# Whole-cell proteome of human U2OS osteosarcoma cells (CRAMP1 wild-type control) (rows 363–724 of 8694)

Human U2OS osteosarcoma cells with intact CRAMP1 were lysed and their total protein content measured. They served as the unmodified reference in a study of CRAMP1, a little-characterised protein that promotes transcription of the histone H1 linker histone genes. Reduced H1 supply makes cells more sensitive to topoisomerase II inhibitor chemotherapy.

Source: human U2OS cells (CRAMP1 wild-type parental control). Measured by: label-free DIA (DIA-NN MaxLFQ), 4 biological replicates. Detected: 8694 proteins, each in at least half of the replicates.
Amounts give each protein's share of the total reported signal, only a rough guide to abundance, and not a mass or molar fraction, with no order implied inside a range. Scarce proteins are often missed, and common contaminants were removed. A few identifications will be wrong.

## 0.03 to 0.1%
* AARS1
* ACOT7
* ACTR1A
* ACTR2
* ACTR3
* AIMP2
* AK1
* ALDH18A1
* AP2B1
* ARHGDIA
* ARL3
* ARPC4
* ASMTL
* ATP5F1C
* ATP5ME
* ATP6V1B2
* BANF1
* BCAT1
* BLVRA
* BTF3
* CACYBP
* CAPN1
* CAPNS1
* CAPRIN1
* CCAR2
* CDC37
* CDK1
* CDV3
* CHORDC1
* CKAP5
* COPA
* COPB2
* COPG1
* COX4I1
* CPNE3
* CPOX
* CRKL
* CSTB
* CTPS1
* CYB5R3
* CYC1
* CYCS
* CYRIB
* DCTN2
* DDB1
* DDOST
* DDX1
* DDX6
* DHX9
* DLST
* DPYSL3
* DUT
* DYNC1H1
* EIF2S3
* EIF4B
* ELOB
* ESYT1
* ETFA
* FH
* FKBP3
* GART
* GET3
* GFUS
* GLS
* GNPDA1
* GOT1
* GRHPR
* GSPT1
* GSR
* GSTZ1
* H1-10
* H3-7
* HMGB2
* HMGCS1
* HNRNPAB
* HNRNPC
* HNRNPH1
* HPRT1
* HSD17B4
* HSPH1
* IARS1
* IDH3A
* IGF2BP2
* ILF3
* IPO7
* ISOC1
* KARS1
* KHSRP
* LARS1
* LRRK1
* LTA4H
* MAGEB2
* MAGED2
* MAPRE1
* MCAM
* MCM3
* MIPEP
* MRPL12
* MT-ATP6
* MYG1
* MYL12B/MYL12A
* MYL6
* NAP1L1
* NCAPH
* NDUFA13
* NDUFA9
* NDUFB10
* NDUFV2
* NNMT
* NRAS
* NSFL1C
* NUTF2
* OAT
* OCIAD2
* PABPC4
* PAFAH1B2
* PARK7
* PBK
* PDCD4
* PDCD5
* PFDN5
* PFN2
* PITPNB
* PLIN3
* POLD1
* PRMT1
* PRPSAP1
* PSMA3
* PSMA5
* PSMB4
* PSMC3
* PSMC4
* PSMC6
* PSMD1
* PSMD11
* PSMD13
* PSMD14
* PSMD3
* PSMD7
* PSMD8
* QARS1
* RAB11A
* RAB7A
* RAP1A
* RBM39
* RPL15
* RPL23A
* RPL35
* RPL36
* RPL9
* RPS11
* RPS26
* RPS27
* RPS29
* RRM1
* RTN3
* RTRAF
* RUVBL2
* SCP2
* SEC23A
* SEC31A
* SEPTIN11
* SEPTIN2
* SEPTIN7
* SEPTIN9
* SERPINH1
* SF3B1
* SFPQ
* SLC1A5
* SNRPD2
* SNRPGP15/SNRPG
* SRM
* SRP9
* SRRT
* SRSF2
* SRSF6
* SSB
* SSH3
* STAT1
* STOML2
* SUB1
* SYNCRIP
* TALDO1
* TBC1D8B
* TCEA1
* TIMM13
* TK1
* TOMM22
* TTN
* TWF2
* TXN
* TXNDC12
* TXNDC17
* TXNL1
* UBE2K
* UBQLN1
* UROD
* VAT1
* VBP1
* VPS29
* VPS35
* VPS4B
* WDR1
* XPO1

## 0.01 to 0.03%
* ABCE1
* ABHD14B
* ACAT2
* AHSA1
* AK2
* AKR7A2
* ALDH1B1
* ALDH2
* ALDH9A1
* ALYREF
* ANP32E
* AP1G1
* AP1M1
* APEX1
* API5
* ATP5MJ
* BABAM2
* BZW1
* CAPN2
* CD2AP
* CD44
* CISD2
* CMPK1
* CNN3
* DDX19A
* DDX21
* DDX3X
* DECR1
* DEK
* DERL1
* DLAT
* DNM2
* DRG1
* ECHS1
* EHD1
* EIF2S2
* EIF3CL/EIF3C
* EIF3I
* EIF3J
* EIF3L
* EIF5
* EIF5B
* EPRS1
* ETFB
* FARSB
* FKBP2
* FUS
* GCN1
* GLOD4
* GNPNAT1
* GSDMD
* GSS
* H1-0
* HADHB
* HARS1
* HDGF
* HK1
* HLA-A
* HM13
* HNRNPL
* HYOU1
* IPO5
* IQGAP1
* ITGA3
* KPNA3
* LAP3
* LSM3
* MAGOH/MAGOHB
* MARS1
* MAT2A
* MCM2
* MCM4
* MGST3
* NAA15
* NARS1
* NDUFB5
* NMT1
* NUDT5
* PCBD1
* PDCD6IP
* PDHA1
* PDLIM7
* PEPD
* PFAS
* PFDN1
* PLOD2
* POR
* PPIH
* PPM1G
* PPP1CA
* PRDX4
* PRMT5
* PSMA7
* PSMB1
* PSMB3
* PSMD12
* PSME3
* PSPH
* PTMS
* RAB1A
* RAB33B
* RAB35
* RAD23B
* RANGAP1
* RARS1
* RBM25
* RBP1
* RCN1
* RDH11
* REEP5
* RFK
* RPA1
* RPIA
* RPL22L1
* RPL30
* RPN2
* RPS21
* RRM2
* S100A10
* SERBP1
* SERPINB1
* SF1
* SLC25A10
* SLC25A22
* SLIRP
* SNRPA
* SOD2
* SPR
* SRI
* SRRM2
* SRSF7
* SSBP1
* SSR1
* STUB1
* SYPL1
* TAGLN
* TARDBP
* TGM2
* TMED10
* TMED9
* TMEM33
* TPM3
* TPM4
* TPP1
* TSEN34
* UAP1
* UGDH
* UQCRC1
* UQCRC2
* UQCRFS1
* VAPA
* VARS1
* VPS26A
* VPS4A
* YARS1
* YBX3
* YWHAB
* ZYX